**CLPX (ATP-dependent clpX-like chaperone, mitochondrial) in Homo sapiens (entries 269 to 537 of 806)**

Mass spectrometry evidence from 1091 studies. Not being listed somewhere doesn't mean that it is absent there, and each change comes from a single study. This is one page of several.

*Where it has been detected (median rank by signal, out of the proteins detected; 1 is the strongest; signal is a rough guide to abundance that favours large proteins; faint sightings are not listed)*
  451Lu cells; no. 1400 of 4000 (1 study)
  SH-SY5Y cells; no. 1900 of 7300 (14 studies, middle half 1600 to 2300)
  OCI-AML3 cells; no. 1500 of 4300 (3 studies, 1300 to 2200)
  iPSC-derived astrocytes; no. 1900 of 6800 (4 studies, 880 to 3000)
  LS174T cells; no. 1600 of 4700 (2 studies, 1300 to 1800)
  neuroblastoma cells; no. 1200 of 2700 (2 studies, 570 to 1800)
  pericytes; no. 1800 of 6500 (1 study)
  T47D cells; no. 1600 of 5200 (6 studies, 710 to 2300)
  colon organoids; no. 1700 of 5400 (2 studies, 1300 to 2000)
  A549-ACE2 cells; no. 1700 of 5700 (3 studies, 930 to 1800)
  H9 embryonic stem cells; no. 1500 of 4600 (1 study)
  giant cell tumor of bone cells; no. 1900 of 7000 (1 study)
  MDA-MB-231 cells; no. 1600 of 4900 (30 studies, middle half 1200 to 1800)
  THP-1 cells; no. 1600 of 4600 (18 studies, middle half 1300 to 1800)
  IGROV1 cells; no. 1700 of 5200 (1 study)
  HUVEC; no. 1900 of 6500 (5 studies, 1600 to 3000)
  SCaBER cells; no. 1700 of 5400 (1 study)
  hepatic stellate cells; no. 1900 of 6400 (1 study)
  NCI-H660 cells; no. 2300 of 9500 (1 study)
  retinal pigment epithelium; no. 2000 of 7100 (1 study)
  SU-DIPGXIII cells; no. 1200 of 2600 (1 study)
  NB4 cells; no. 1600 of 4900 (2 studies, 1300 to 2000)
  UPMM3 cells; no. 1300 of 3200 (1 study)
  SK-N-BE(2) cells; no. 1900 of 6600 (2 studies, 1300 to 2500)
  OECM-1 cells; no. 1900 of 6700 (1 study)
  HBLAK cells; no. 1200 of 2400 (1 study)
  iPSC-derived retinal pigment epithelium; no. 2100 of 7600 (1 study)
  LUHMES cells; no. 1600 of 4700 (2 studies, 1500 to 1800)
  OE19 cells; no. 1400 of 3200 (1 study)
  HD-MB03 cells; no. 1600 of 4300 (2 studies, 1100 to 2000)
  K029A cells; no. 1900 of 6600 (1 study)
  SiHa cells (Homo sapiens with Human papillomavirus type 16); no. 1500 of 3900 (1 study)
  OCI cells; no. 1300 of 2900 (1 study)
  SW1710 cells; no. 1200 of 2500 (1 study)
  hepatocytes; no. 1400 of 3500 (7 studies, 1100 to 1800)
  ABC-1 cells; no. 1400 of 3300 (1 study)
  92-1 cells; no. 1300 of 2900 (1 study)
  hESC-derived organoids; no. 2100 of 7200 (1 study)
  EGI-1 cells; no. 1900 of 5800 (1 study)
  HEK293A cells; no. 1600 of 4400 (1 study)
  HK-2 cells; no. 1700 of 4600 (2 studies, 1600 to 1700)
  BE(2)-C cells; no. 2100 of 7400 (1 study)
  glioblastoma primary cells; no. 1400 of 3200 (1 study)
  adrenal gland; no. 2000 of 6900 (2 studies, 2000 to 2100)
  RERF-LC-KJ cells; no. 1400 of 3300 (1 study)
  DU145 cells; no. 1900 of 6200 (2 studies, 1700 to 2100)
  Jurkat cells; no. 2000 of 6200 (17 studies, middle half 1400 to 2100)
  SK-MEL-2 cells; no. 2000 of 6600 (1 study)
  MUTZ-3 cells; no. 1600 of 4200 (1 study)
  OVCAR-8 cells; no. 2000 of 6300 (2 studies, 1700 to 2300)
  MKN cells; no. 1200 of 2200 (1 study)
  NCI-H1975 cells; no. 1900 of 5500 (2 studies, 1600 to 2100)
  iPSC-derived macrophages; no. 1700 of 4500 (4 studies, 1300 to 2100)
  AC16 cells (Homo sapiens with Severe acute respiratory syndrome coronavirus 2); no. 1700 of 4400 (1 study)
  metastatic pancreatic ductal adenocarcinoma tumor; no. 2100 of 7000 (1 study)
  hepatocyte spheroids; no. 1400 of 3200 (3 studies, 1400 to 1600)
  fibroblasts; no. 2100 of 6800 (5 studies, 510 to 2700)
  NLF cells; no. 1500 of 3600 (1 study)
  iPSC-derived midbrain progenitor cells; no. 2100 of 6700 (1 study)
  heart left ventricle; no. 2100 of 6800 (2 studies, 1900 to 2300)
  exocrine pancreas; no. 1900 of 5800 (2 studies, 1300 to 2600)
  MelJuSo cells; no. 1800 of 5000 (2 studies, 1500 to 2100)
  H292 cells; no. 1000 of 1700 (1 study)
  HFFF2 cells (Homo sapiens with Human betaherpesvirus 5); no. 2100 of 6800 (1 study)
  RT-112 cells; no. 1300 of 2600 (1 study)
  NBL-S cells; no. 1600 of 3900 (1 study)
  HK-2 cells (Homo sapiens with Severe acute respiratory syndrome coronavirus 2); no. 1700 of 4300 (1 study)
  colorectal cancer organoids; no. 2000 of 6300 (2 studies, 1000 to 3000)
  BeWo b30 cells; no. 1600 of 4000 (1 study)
  testis; no. 1900 of 5700 (1 study)
  hTERT RPE-1 cells; no. 2200 of 7100 (3 studies, 1600 to 3100)
  HPAC cells; no. 2000 of 6100 (1 study)
  LN-229 cells; no. 1400 of 2900 (1 study)
  KM12SM cells; no. 2100 of 6700 (1 study)
  lung adenocarcinoma cells; no. 2200 of 7100 (2 studies, 540 to 3800)
  LX-2 cells; no. 2200 of 7300 (2 studies, 1700 to 2700)
  TIG-3 cells; no. 2100 of 6700 (1 study)
  placenta barrier model; no. 2200 of 7000 (1 study)
  JeKo-1 cells; no. 1900 of 5500 (1 study)
  hCMEC/D3 cells; no. 1900 of 5500 (2 studies, 1200 to 2600)
  H1792 cells; no. 1400 of 2900 (1 study)
  HT-1080 cells; no. 1800 of 5000 (5 studies, 740 to 2100)
  QBI-293 cells; no. 2200 of 7000 (1 study)
  NUGC cells; no. 1200 of 2200 (1 study)
  astrocytes; no. 1600 of 4000 (3 studies, 1300 to 1900)
  activated CD4+ T cells; no. 1500 of 3400 (1 study)
  peripheral blood AML blasts; no. 1900 of 5500 (1 study)
  iPSC-derived neurons; no. 2200 of 6800 (6 studies, 960 to 3000)
  colorectal tumor; no. 2100 of 6100 (3 studies, 1700 to 2800)
  MFM223 and MDA-MB-231 cells; no. 2200 of 6900 (1 study)
  A549-ACE2 cells (Homo sapiens with Severe acute respiratory syndrome-related coronavirus); no. 2000 of 5700 (1 study)
  cancer-associated fibroblasts; no. 2200 of 6700 (2 studies, 1800 to 2600)
  skin tumor; no. 2100 of 6500 (1 study)
  CD8+ CAR-T cells; no. 2100 of 6400 (1 study)
  iPSC-derived cardioids; no. 1800 of 4600 (1 study)
  BLM cells; no. 2300 of 7700 (1 study)
  A-498 cells; no. 2000 of 5300 (2 studies, 1900 to 2000)
  CD4+ CAR-T cells; no. 1900 of 5100 (1 study)
  kidney; no. 1800 of 4500 (3 studies, 1500 to 2500)
  LM2 cells; no. 2300 of 7400 (1 study)
  RPE1 cells; no. 1900 of 5100 (2 studies, 1500 to 2300)
  ChiPS4 cells; no. 1700 of 3900 (1 study)
  imBMEP-A cells; no. 1600 of 3500 (1 study)
  LP-1 cells; no. 2500 of 8100 (1 study)
  pheochromocytoma cells; no. 1600 of 3600 (1 study)
  breast; no. 2100 of 5900 (1 study)
  brain organoids (Homo sapiens with Oropouche virus); no. 2000 of 5200 (1 study)
  SK-OV-3 cells; no. 1800 of 4400 (4 studies, 1300 to 2100)
  CHP-212 cells; no. 1200 of 1900 (1 study)
  bronchoalveolar lavage fluid; no. 1900 of 4600 (1 study)
  H460 cells; no. 1900 of 4800 (2 studies, 1400 to 2400)
  coronary artery endothelial cells; no. 1900 of 4700 (3 studies, 1400 to 2100)
  A375R cells; no. 2100 of 5600 (1 study)
  colon cancer cells; no. 2200 of 6100 (1 study)
  AML cells; no. 2100 of 5800 (4 studies, 310 to 2500)
  N/TERT keratinocytes; no. 1900 of 4700 (1 study)
  WM-266-4 cells; no. 1400 of 2500 (1 study)
  cultured adipocytes; no. 2100 of 6000 (1 study)
  NIH:OVCAR-3 cells; no. 2000 of 4900 (1 study)
  WPMY-1 cells; no. 1500 of 3100 (1 study)
  pancreatic duct-like organoids; no. 2000 of 5200 (2 studies, 1800 to 2200)
  Ishikawa cells; no. 2000 of 5400 (2 studies, 1400 to 2700)
  HPNE cells; no. 2000 of 4900 (1 study)
  osteoblasts; no. 2300 of 7100 (1 study)
  neuroepithelial stem cells; no. 1600 of 3200 (1 study)
  HFFF2 cells; no. 2300 of 6700 (1 study)
  HFFF-TERT fibroblasts; no. 2300 of 6900 (2 studies, 1900 to 2800)
  T cells; no. 1800 of 4200 (6 studies, 1200 to 3000)
  gingival fibroblasts (Homo sapiens with Human alphaherpesvirus 1); no. 2000 of 5200 (1 study)
  Flp-In 293 cells; no. 2500 of 7700 (1 study)
  A431/CCKBR cells; no. 1700 of 3500 (1 study)
  myospheres; no. 1400 of 2500 (1 study)
  HFFF-TERT fibroblasts (Homo sapiens with Vaccinia virus); no. 2400 of 6900 (2 studies, 2000 to 2700)
  iPSC-derived endothelial cells; no. 2300 of 6700 (1 study)
  kidney cortex; no. 1900 of 4600 (2 studies)
  SeAx cells; no. 1700 of 3500 (1 study)
  monocyte-derived macrophages; no. 2200 of 5700 (6 studies, 320 to 2700)
  SK-MEL-147 cells; no. 2500 of 8000 (1 study)
  mesenchymal stem cells; no. 2000 of 4800 (4 studies, 1300 to 2400)
  pancreatic neuroendocrine neoplasm; no. 2400 of 7000 (1 study)
  C1R cells; no. 1300 of 2200 (1 study)
  bone marrow mesenchymal stem cells; no. 2100 of 5500 (2 studies, 1900 to 2300)
  C-28/I2 cells; no. 1800 of 3800 (1 study)
  JHOC-5 cells; no. 2400 of 6900 (2 studies, 2300 to 2400)
  keratinocytes; no. 1900 of 4200 (5 studies, 1200 to 2700)
  iPSC-derived cardiomyocyte differentiation culture; no. 1900 of 4400 (1 study)
  PC-3 cells; no. 2300 of 6400 (9 studies, middle half 2000 to 2600)
  hematopoietic stem cells; no. 1700 of 3500 (1 study)
  OE33 cells; no. 2100 of 5500 (1 study)
  CD34+ hematopoietic stem/progenitor cells; no. 2400 of 7000 (1 study)
  liver; no. 2000 of 4800 (17 studies, middle half 1500 to 2300)
  aortic endothelial cells; no. 2300 of 6100 (2 studies, 1800 to 2800)
  CaOV3 cells; no. 2100 of 5000 (1 study)
  iPSC-derived astrocytes (Homo sapiens with JC polyomavirus); no. 2500 of 7600 (1 study)
  CuFi-5 cells; no. 1800 of 3700 (1 study)
  NCI-H838 cells; no. 1600 of 3100 (1 study)
  peripheral blood leukemia cells; no. 2200 of 5600 (3 studies, 1900 to 2200)
  Burkitt lymphoma tumor; no. 2000 of 4900 (1 study)
  OVSAHO cells; no. 2100 of 5000 (1 study)
  lentoid bodies; no. 2700 of 8700 (1 study)
  oral squamous cell carcinoma; no. 2000 of 4600 (1 study)
  microglia; no. 2500 of 7200 (1 study)
  dermal lymphatic endothelial cells; no. 2000 of 4600 (1 study)
  ES-2 cells; no. 2100 of 4800 (1 study)
  myotubes; no. 2100 of 4800 (1 study)
  HFF-1 cells; no. 2200 of 5400 (3 studies, 1400 to 2600)
  dermal fibroblasts; no. 2300 of 5800 (7 studies, 1600 to 3600)
  neural progenitor cells; no. 2500 of 7300 (3 studies, 2300 to 2700)
  Ewing sarcoma cells; no. 2500 of 7300 (1 study)
  bronchial epithelial cells; no. 2000 of 4600 (2 studies, 1500 to 2500)
  iPSC-derived neuronal cells; no. 2600 of 7600 (1 study)
  intrahepatic cholangiocarcinoma cell lines; no. 1500 of 2700 (1 study)
  melanoma; no. 2600 of 7400 (2 studies, 1400 to 3700)
  limbal epithelial stem cells; no. 1900 of 4100 (1 study)
  ovarian tumor; no. 2600 of 7300 (3 studies, 2300 to 4100)
  LGG275 astrocytoma cells; no. 2200 of 5300 (1 study)
  endothelial cells; no. 2000 of 4300 (1 study)
  organotypic epidermis; no. 2500 of 6700 (1 study)
  cardiac microtissue; no. 1700 of 3300 (1 study)
  epithelial cells; no. 1600 of 2900 (1 study)
  umbilical vein endothelial cells; no. 2300 of 5900 (3 studies, 1500 to 2900)
  KM12C cells; no. 2500 of 6800 (1 study)
  skeletal muscle myotubes; no. 1800 of 3300 (1 study)
  trophoblast stem cells; no. 2200 of 5200 (2 studies, 2100 to 2300)
  H4 neuroglioma cells; no. 1800 of 3500 (1 study)
  mammary epithelial and breast cancer cell lines; no. 2000 of 4300 (1 study)
  BJ-5ta cells; no. 2500 of 6400 (1 study)
  SQ20B cells; no. 1700 of 3200 (1 study)
  brain; no. 2300 of 5500 (2 studies, 1300 to 3300)
  skin fibroblasts; no. 2000 of 4100 (7 studies, 1400 to 3300)
  PEER cells; no. 1800 of 3400 (1 study)
  HPAF-II cells; no. 2200 of 4900 (1 study)
  leukemic stem/progenitor cells; no. 2700 of 7800 (1 study)
  stem cell-derived islets; no. 2100 of 4700 (1 study)
  brain endothelial cells; no. 2900 of 8500 (1 study)
  LN-18 cells; no. 1500 of 2300 (1 study)
  NCI-H2030 cells; no. 2300 of 5600 (2 studies, 2200 to 2500)
  ACHN cells; no. 1800 of 3400 (1 study)
  DAOY cells; no. 2400 of 5900 (2 studies, 2300 to 2500)
  telencephalic organoids; no. 2400 of 5900 (1 study)
  Capan-2 cells; no. 2200 of 4900 (1 study)
  HGEK-16 gingival keratinocytes; no. 1700 of 3100 (1 study)
  breast tumor; no. 2200 of 4700 (4 studies, 1300 to 2900)
  kidney endothelial cells; no. 2900 of 8500 (1 study)
  prefrontal cortex; no. 2900 of 8500 (1 study)
  mobilized peripheral blood CD34+ cells; no. 2900 of 8300 (1 study)
  HMy2.C1R cells; no. 2800 of 7700 (1 study)
  ARPE-19 cells; no. 2600 of 6600 (2 studies, 1800 to 3300)
  brain microvascular endothelial cells; no. 2200 of 4900 (5 studies, 1800 to 2700)
  H1944 cells; no. 1600 of 2700 (1 study)
  HGEK-16 gingival keratinocytes (Homo sapiens with Aggregatibacter aphrophilus); no. 1800 of 3300 (1 study)
  DKFZ-BT66 cells; no. 2400 of 5700 (1 study)
  HGEK-16 gingival keratinocytes (Homo sapiens with Aggregatibacter aphrophilus with Aggregatibacter actinomycetemcomitans); no. 1800 of 3300 (1 study)
  lung endothelial cells; no. 2900 of 8500 (1 study)
  Expi293F cells; no. 1900 of 3400 (1 study)
  HGEK-16 gingival keratinocytes (Homo sapiens with Aggregatibacter actinomycetemcomitans); no. 1900 of 3300 (1 study)
  ACH-3P cells; no. 1600 of 2600 (1 study)
  blastocyst; no. 2500 of 5800 (1 study)
  OMM2.5 cells; no. 1900 of 3400 (1 study)
  pancreatic islets; no. 2500 of 5800 (2 studies, 1600 to 3300)
  HCC1937 cells; no. 2100 of 4100 (1 study)
  HepaRG cells; no. 1600 of 2400 (1 study)
  amniotic fluid cells; no. 1700 of 2700 (1 study)
  NCI-H1650 cells; no. 1900 of 3300 (1 study)
  IMR-32 cells; no. 1800 of 3200 (1 study)
  AC16 cells; no. 2700 of 6500 (2 studies, 2200 to 3100)
  HEL cells; no. 2500 of 5500 (1 study)
  RD cells (Homo sapiens with Enterovirus A71); no. 1700 of 2600 (1 study)
  blood outgrowth endothelial cells; no. 3000 of 8300 (1 study)
  induced regulatory T cells; no. 2000 of 3500 (1 study)
  OPM-2 cells; no. 3000 of 8100 (1 study)
  Caco-2 cells; no. 2400 of 5200 (5 studies, 1100 to 3800)
  DKFZ-BT40 cells; no. 2500 of 5600 (1 study)
  MOLT-16 cells; no. 1900 of 3400 (1 study)
  brainstem organoids; no. 1800 of 3000 (1 study)
  enteroids; no. 2700 of 6300 (1 study)
  C3A cells; no. 2000 of 3400 (1 study)
  right atrium; no. 2400 of 5200 (2 studies, 2300 to 2600)
  ECRF24 cells; no. 1900 of 3300 (1 study)
  colon goblet cells; no. 2800 of 6800 (1 study)
  KURAMOCHI cells; no. 2400 of 5100 (1 study)
  Caki-2 cells; no. 1900 of 3300 (1 study)
  transplanted colon organoids; no. 2300 of 4700 (1 study)
  bronchial epithelial cells (Homo sapiens with Severe acute respiratory syndrome-related coronavirus); no. 2500 of 5400 (1 study)
  skin organoid epidermis; no. 2900 of 7100 (1 study)
  Merkel cell carcinoma xenograft tumor (Homo sapiens with Mus musculus); no. 3500 of 11000 (1 study)
  jejunal enterocytes; no. 2700 of 6200 (1 study)
  SW48 cells; no. 2000 of 3400 (1 study)
  iPSC-derived dopaminergic neurons; no. 3200 of 8800 (1 study)
  H226 cells; no. 1900 of 3100 (1 study)
  143B cells; no. 2300 of 4500 (1 study)
  KARPAS-45 cells; no. 2000 of 3400 (1 study)
  Caki-1 cells; no. 2000 of 3400 (1 study)
  SNU-387 cells; no. 2700 of 6300 (2 studies, 2400 to 3000)
  cardiac endothelial cells; no. 3200 of 8400 (1 study)
  skeletal muscle; no. 2200 of 4200 (3 studies, 1400 to 2400)
  prostate cancer organoids; no. 2900 of 7100 (1 study)
  cardiac organoids; no. 2500 of 5200 (2 studies, 2100 to 2900)
  choroid plexus organoids; no. 2800 of 6300 (1 study)
  patient-derived tumoroids; no. 2800 of 6600 (1 study)
  craniopharyngioma; no. 2100 of 3600 (1 study)
  liver endothelial cells; no. 3200 of 8400 (1 study)
  BxPC-3 cells; no. 2000 of 3400 (2 studies, 2000 to 2100)
  HPB-ALL cells; no. 2000 of 3200 (1 study)
  cholangiocytes; no. 3100 of 7500 (1 study)
  bronchial epithelial cells (Homo sapiens with Severe acute respiratory syndrome coronavirus 2); no. 2600 of 5400 (1 study)
  THP-1 cells (Homo sapiens with Mycobacterium marinum); no. 2000 of 3100 (1 study)
  CD34+ bone marrow cells; no. 2300 of 4100 (1 study)
  SW480 and SW620 cells; no. 2200 of 3700 (1 study)